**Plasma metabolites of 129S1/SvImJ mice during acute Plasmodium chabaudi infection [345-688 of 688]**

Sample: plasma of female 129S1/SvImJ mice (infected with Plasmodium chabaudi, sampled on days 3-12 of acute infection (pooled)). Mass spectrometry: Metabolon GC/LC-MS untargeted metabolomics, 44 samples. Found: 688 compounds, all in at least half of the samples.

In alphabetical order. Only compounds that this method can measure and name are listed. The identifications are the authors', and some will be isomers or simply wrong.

Molecule	Detected in
HexCer 41:2;O2 (tentative)	31/44
Histamine	44/44
Histidine	44/44
Homoarginine	31/44
Homocitrulline	44/44
Homostachydrine (tentative)	44/44
Homovanillic acid sulfate	28/44
Hydantoin-5-propionic acid	26/44
Hydroquinone sulfate	30/44
Hydroxyasparagine (tentative)	37/44
Hypotaurine	44/44
Imidazoleacetic acid	35/44
Imidazolelactic acid	42/44
Imidazolepropionic acid	42/44
Iminodiacetic acid	44/44
IMP	37/44
Indole-3-carboxaldehyde	44/44
Indole-3-carboxylic acid	39/44
Indoleacetic acid	44/44
Indoleacetylcarnitine (tentative)	43/44
Indoleacetylglycine	44/44
Indoleacrylic acid	44/44
Indolelactic acid	44/44
Indolepropionic acid	44/44
Indolepropionylglycine	24/44
Indoxyl sulfate	44/44
Inosine	44/44
Isocaproylglycine	44/44
Isocitric lactone	44/44
Isoleucine	44/44
Isovaleric acid	44/44
Isovalerylglycine	44/44
Itaconic acid	44/44
Kynurenic acid	44/44
Kynurenine	44/44
LacCer 18:1;O2/16:0	42/44
Lactic acid	44/44
Leucine	44/44
Linoleic acid	44/44
Linoleoyl ethanolamide	44/44
LPC 16:0	44/44
LPC 16:0 (tentative)	44/44
LPC 16:1 (tentative)	44/44
LPC 18:0	44/44
LPC 18:1	44/44
LPC 18:2	44/44
LPC 18:3 (tentative)	44/44
LPC 20:4 (tentative)	44/44
LPC 24:0	44/44
LPC P-16:0 (tentative)	44/44
LPE 16:0	44/44
LPE 18:0	44/44
LPE 18:0 (tentative)	44/44
LPE 18:1	44/44
LPE 18:2 (tentative)	44/44
LPE 20:4 (tentative)	44/44
LPE P-16:0 (tentative)	44/44
LPE P-18:0 (tentative)	44/44
LPE P-18:1 (tentative)	44/44
LPG 16:0 (tentative)	44/44
LPG 18:1 (tentative)	24/44
LPG 18:2 (tentative)	44/44
LPI 16:0	44/44
LPI 18:0	44/44
LPI 18:1	34/44
LPI 18:2 (tentative)	44/44
LPI 20:4 (tentative)	44/44
Lysine	44/44
Maleic acid	33/44
Malic acid	44/44
Malonic acid	44/44
Mannitol or Sorbitol	44/44
Mannose	44/44
Methionine	44/44
Methionine sulfone	44/44
Methionine sulfoxide	44/44
Methyl glucopyranoside	44/44
Methyl indole-3-acetate	43/44
Methylmalonic acid	34/44
Methylsuccinic acid	44/44
MG 14:0	33/44
MG 16:0	44/44
MG 16:1 (tentative)	44/44
MG 17:1 (tentative)	36/44
MG 18:1	44/44
MG 18:2	44/44
MG 18:3	44/44
MG 20:2	44/44
MG 20:2 (tentative)	40/44
MG 20:3	44/44
MG 20:4	44/44
MG 22:6	44/44
MG 22:6 (tentative)	31/44
myo-Inositol	43/44
Myristic acid	44/44
N,N,N-Trimethyl-5-aminovaleric acid	44/44
N,N,N-Trimethyl-alanylproline betaine	44/44
N-Acetyl-1-methylhistidine (tentative)	43/44
N-Acetyl-2-aminooctanoic acid (tentative)	44/44
N-Acetyl-3-methylhistidine (tentative)	38/44
N-Acetyl-beta-alanine	42/44
N-Acetylalanine	44/44
N-Acetylarginine	42/44
N-Acetylasparagine	44/44
N-Acetylaspartic acid	44/44
N-Acetylaspartylglutamic acid	43/44
N-Acetylcitrulline	44/44
N-Acetylglucosamine or N-Acetylgalactosamine	32/44
N-Acetylglutamic acid	44/44
N-Acetylglutamine	44/44
N-Acetylglycine	35/44
N-Acetylhistidine	44/44
N-Acetylhomocitrulline	44/44
N-Acetylisoleucine	44/44
N-Acetylisoputreanine (tentative)	44/44
N-Acetylkynurenine	44/44
N-Acetylleucine	44/44
N-Acetylmethionine	44/44
N-Acetylneuraminic acid	44/44
N-Acetylphenylalanine	44/44
N-Acetylputrescine	44/44
N-Acetylserine	44/44
N-Acetyltaurine	44/44
N-Acetylthreonine	44/44
N-Acetyltryptophan	44/44
N-Acetyltyrosine	44/44
N-Acetylvaline	44/44
N-delta-Acetylornithine	44/44
N-Formylanthranilic acid	41/44
N-Formylmethionine	44/44
N-Glycolylneuraminic acid	41/44
N-Linoleoyltaurine (tentative)	44/44
N-Methylproline	44/44
N-Monomethylarginine	43/44
N-Octanoylglycine	25/44
N-Oleoyltaurine	44/44
N-Palmitoyltaurine	39/44
N-Stearoyltaurine	44/44
N1-Acetylspermidine	44/44
N1-Methyl-2-pyridone-5-carboxamide	44/44
N2,N2-Dimethylguanosine	40/44
N2,N5-Diacetylornithine	39/44
N2,N6-Diacetyllysine	44/44
N4-Acetylcytidine	44/44
N6,N6,N6-Trimethyllysine	44/44
N6,N6-Dimethyllysine	38/44
N6-Acetyllysine	44/44
N6-Carbamoylthreonyladenosine	44/44
N6-Methyllysine	44/44
N6-Succinyladenosine	32/44
Nicotinamide	44/44
Nicotinamide N-oxide	37/44
Nicotinamide riboside	22/44
Nicotinic acid riboside	34/44
Nonadecanedioic acid	44/44
Nonadecanoic acid	44/44
O-Sulfotyrosine	44/44
Octadecadienedioic acid (tentative)	44/44
Octadecanedioic acid	44/44
Octadecenedioic acid (tentative)	44/44
Oleic acid or Vaccenic acid	44/44
Oleoyl ethanolamide	44/44
Ophthalmic acid	25/44
Ornithine	44/44
Orotic acid	44/44
Orotidine	44/44
p-Cresol sulfate	44/44
Palmitic acid	44/44
Palmitoleic acid	44/44
Palmitoyl ethanolamide	44/44
Pantothenic acid	44/44
PC 14:0/16:0	44/44
PC 14:0/20:4 (tentative)	44/44
PC 16:0/16:0	44/44
PC 16:0/16:1 (tentative)	44/44
PC 16:0/18:0	44/44
PC 16:0/18:1	44/44
PC 16:0/18:2	44/44
PC 16:0/18:3 (tentative)	44/44
PC 16:0/20:4	44/44
PC 16:0/22:6	44/44
PC 16:1/18:2 (tentative)	44/44
PC 16:1/18:3 (tentative)	44/44
PC 18:0/18:1	44/44
PC 18:0/18:2 (tentative)	44/44
PC 18:0/20:4	44/44
PC 18:0/22:6	44/44
PC 18:1/18:2 (tentative)	42/44
PC 18:1/22:6 (tentative)	44/44
PC 18:2/18:2	44/44
PC 18:2/18:3 (tentative)	44/44
PC 18:2/20:4 (tentative)	44/44
PC P-16:0/16:0 (tentative)	44/44
PC P-16:0/18:1 (tentative)	44/44
PC P-16:0/18:2 (tentative)	43/44
PC P-16:0/20:4 (tentative)	44/44
PE 16:0/16:0 (tentative)	43/44
PE 16:0/18:1	44/44
PE 16:0/18:2	44/44
PE 16:0/20:4 (tentative)	44/44
PE 16:0/22:6 (tentative)	44/44
PE 18:0/18:1	44/44
PE 18:0/18:2 (tentative)	44/44
PE 18:0/20:4	44/44
PE 18:0/22:6 (tentative)	44/44
PE 18:1/18:2 (tentative)	44/44
PE 18:1/20:4 (tentative)	44/44
PE 18:1/22:6 (tentative)	44/44
PE 18:2/18:2 (tentative)	44/44
PE 18:2/20:4 (tentative)	44/44
PE P-16:0/18:1 (tentative)	44/44
PE P-16:0/18:2 (tentative)	42/44
PE P-16:0/20:4 (tentative)	44/44
PE P-18:0/18:2 (tentative)	44/44
PE P-18:0/20:4 (tentative)	44/44
Pentadecanoic acid	44/44
PG 18:0/18:1	38/44
Phenol glucuronide	42/44
Phenol sulfate	44/44
Phenylacetic acid	40/44
Phenylacetylcarnitine	40/44
Phenylacetylglycine	44/44
Phenylalanine	44/44
Phenyllactic acid	44/44
Phenylpyruvic acid	44/44
Phosphate	44/44
Phosphocholine	44/44
Phosphoethanolamine	44/44
PI 16:0/18:1 (tentative)	44/44
PI 16:0/18:2	44/44
PI 16:0/20:4 (tentative)	44/44
PI 18:0/18:2	44/44
PI 18:0/20:4	44/44
PI 18:1/20:4 (tentative)	44/44
Picolinic acid	44/44
Pimelic acid	41/44
Pimeloylcarnitine or 3-Methyladipoylcarnitine	44/44
Pipecolic acid	44/44
Pro-Hyp-Pro	44/44
Proline	44/44
Propionylglycine	27/44
Pseudouridine	44/44
Putrescine	44/44
Pyridoxal	44/44
Pyridoxamine	44/44
Pyroglutamic acid	44/44
Pyroglutamine (tentative)	39/44
Pyruvic acid	44/44
Quinic acid	38/44
Quinolinic acid	44/44
Retinal	42/44
Retinol	44/44
Ribitol	41/44
Riboflavin	44/44
Ribonic acid	44/44
Ribulonic acid or Xylulonic acid (tentative)	42/44
S-Adenosylhomocysteine	42/44
S-Methylcysteine	43/44
S-Methylglutathione	42/44
S-Sulfocysteine	44/44
Salicylic acid	38/44
Sarcosine	44/44
Sebacic acid	44/44
Serine	44/44
Serotonin	44/44
SM 18:0;O2/14:0 (tentative)	30/44
SM 18:0;O2/16:0 (tentative)	44/44
SM 18:0;O2/22:0 (tentative)	44/44
SM 18:1;O2/16:0;O (tentative)	44/44
SM 18:1;O2/18:0	44/44
SM 18:1;O2/20:2 or SM 18:2;O2/20:1 or SM 16:1;O2/22:2 (tentative)	44/44
SM 18:1;O2/22:0 (tentative)	44/44
SM 18:1;O2/23:0 (tentative)	44/44
SM 18:1;O2/24:0	44/44
SM 18:2;O2/18:1 (tentative)	44/44
SM 18:2;O2/23:1 (tentative)	44/44
SM 18:2;O2/24:2 (tentative)	44/44
SM 31:1;O2 (tentative)	31/44
SM 32:1;O2 (tentative)	44/44
SM 32:2;O2 (tentative)	44/44
SM 33:1;O2 (tentative)	44/44
SM 34:1;O2	44/44
SM 34:2;O2 (tentative)	44/44
SM 35:1;O2	44/44
SM 36:0;O2 (tentative)	44/44
SM 36:2;O2	44/44
SM 37:1;O2 (tentative)	44/44
SM 38:0;O2 (tentative)	44/44
SM 38:1;O2 (tentative)	44/44
SM 38:2;O2 (tentative)	44/44
SM 39:1;O2 (tentative)	44/44
SM 39:2;O2 (tentative)	44/44
SM 40:2;O2 (tentative)	44/44
SM 40:3;O2 (tentative)	44/44
SM 41:2;O2 (tentative)	44/44
SM 42:2;O2 (tentative)	44/44
SM 42:3;O2 (tentative)	44/44
SM 43:1;O2 (tentative)	44/44
Spermidine	44/44
Sphingadienine	38/44
Sphinganine	44/44
Sphinganine 1-phosphate	44/44
Sphingosine	44/44
Sphingosine 1-phosphate	44/44
Stachydrine	44/44
Stearic acid	44/44
Stearidonic acid	44/44
Stearoyl ethanolamide	44/44
Suberic acid	44/44
Succinic acid	44/44
Succinylcarnitine	23/44
Sulfate (tentative)	44/44
Taurine	44/44
Taurocholic acid	44/44
Taurohyodeoxycholic acid	41/44
Tauromuricholic acid	44/44
Tetradecadienedioic acid (tentative)	35/44
Tetradecanedioic acid	44/44
Thiamine	44/44
Thioproline	44/44
Threonic acid	44/44
Threonine	44/44
Thymidine	44/44
Thymine	42/44
Thyroxine	44/44
Tiglylcarnitine	36/44
Tiglylglycine	44/44
trans-4-Hydroxyproline	44/44
Trigonelline	44/44
Trimethylamine N-oxide	44/44
Tryptophan	44/44
Tyrosine	44/44
Undecanedioic acid	29/44
Uracil	44/44
Urea	44/44
Uric acid	44/44
Uridine	44/44
Ursocholic acid	44/44
Ursodeoxycholic acid	31/44
Valerylglycine	44/44
Valine	44/44
Xanthosine	43/44
Xanthurenic acid	44/44
Xylose	38/44